== npp-13 – Nuclear pore protein, Caenorhabditis elegans ==

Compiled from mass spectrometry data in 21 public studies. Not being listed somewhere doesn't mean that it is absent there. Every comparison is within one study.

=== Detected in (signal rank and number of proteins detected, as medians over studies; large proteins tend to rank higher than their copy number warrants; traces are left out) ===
- young adult	no. 960 of 5200 (2 studies, 570 to 1300)
- gonad	no. 760 of 2500 (1 study)
- whole animal	no. 1300 of 5000 (3 studies, 1100 to 2200)
- larva	no. 1200 of 3300 (1 study)
- whole organism	no. 1500 of 4100 (6 studies, 1400 to 2200)
- embryo	no. 1100 of 1900 (1 study)
- dauer larva	no. 1500 of 3100 (1 study)
- whole body	no. 2000 of 5100 (4 studies, 1400 to 2700)

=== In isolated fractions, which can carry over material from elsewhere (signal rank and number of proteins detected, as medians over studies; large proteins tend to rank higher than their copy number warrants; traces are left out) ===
- whole animal, insoluble fraction	no. 920 of 3900 (1 study)

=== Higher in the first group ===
- insoluble fraction of lysate from non-synchronized hsp-17 deletion Caenorhabditis elegans heated at 37 °C | added Sip1 vs no added chaperone | 7.5-fold (n=4)

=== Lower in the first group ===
- soluble fraction of lysate from non-synchronized hsp-17 deletion Caenorhabditis elegans heated at 37 °C | added Sip1 vs no added chaperone | 2.5-fold (n=4)

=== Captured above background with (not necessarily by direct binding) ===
- antiserum co-immunoprecipitations from lysate of mixed-stage Caenorhabditis elegans worms | Sip1 pull-down vs pre-immune serum control, at 20 °C | 5-fold (n=3)
- antiserum co-immunoprecipitations from lysate of mixed-stage Caenorhabditis elegans worms | Hsp16.2 pull-down vs pre-immune serum control, at 20 °C | 5.4-fold (n=3)
- antiserum co-immunoprecipitations from lysate of mixed-stage Caenorhabditis elegans worms | Sip1 pull-down vs pre-immune serum control, at 37 °C | 3.7-fold (n=3)
- antiserum co-immunoprecipitations from lysate of mixed-stage Caenorhabditis elegans worms | Hsp16.2 pull-down vs pre-immune serum control, at 37 °C | 4.6-fold (n=3)
- TurboID proximity-labelling pull-downs from adult Caenorhabditis elegans | TurboID::NPP-14 pull-down vs TurboID::PIE-1 3'UTR control | 3.8-fold (n=3)

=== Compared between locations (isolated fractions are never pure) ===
- Caenorhabditis elegans | gonad vs intestine, single-worm tissue | 16-fold higher (n=6)
- Caenorhabditis elegans | gonad vs intestine, tissue pooled from five worms | 6.2-fold higher (n=4)